PF3D7_0417600 (Uncharacterized protein) in Plasmodium falciparum

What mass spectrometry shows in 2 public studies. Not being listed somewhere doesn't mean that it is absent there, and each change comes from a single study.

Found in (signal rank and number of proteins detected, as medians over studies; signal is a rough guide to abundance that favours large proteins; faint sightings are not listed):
• stage V gametocytes	no. 740 of 2300 (1 study)
• cultured cells	no. 2300 of 4100 (1 study)

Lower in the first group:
• Plasmodium falciparum parasites in cultured human red blood cells, whole cell lysate | GID2 knockout vs wild type | 2.4-fold (n=5)
• Plasmodium falciparum IGP2 gametocytes in cultured human red blood cells | DPL deletion vs wild type, day 6 | 4.1-fold (n=4)
• Plasmodium falciparum IGP2 gametocytes in cultured human red blood cells | DPL deletion vs wild type, day 9 | 4.2-fold (n=4)
• Plasmodium falciparum IGP2 gametocytes in cultured human red blood cells | DPL deletion vs wild type, day 12 | 7.2-fold (n=4)